## Paracoccidioides brasiliensis PADG_00354 (40S ribosomal protein S17) [C1G0G4]

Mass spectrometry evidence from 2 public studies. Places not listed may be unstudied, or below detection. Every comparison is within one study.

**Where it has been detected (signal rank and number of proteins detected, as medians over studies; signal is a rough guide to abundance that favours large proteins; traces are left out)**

cultured cells [#120 of 1800 (1 study)]
yeast cells [#740 of 1200 (1 study)]

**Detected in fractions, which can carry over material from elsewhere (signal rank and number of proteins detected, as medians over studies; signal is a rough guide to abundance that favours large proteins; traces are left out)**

cultured cells, extracellular vesicles [#93 of 660 (1 study)]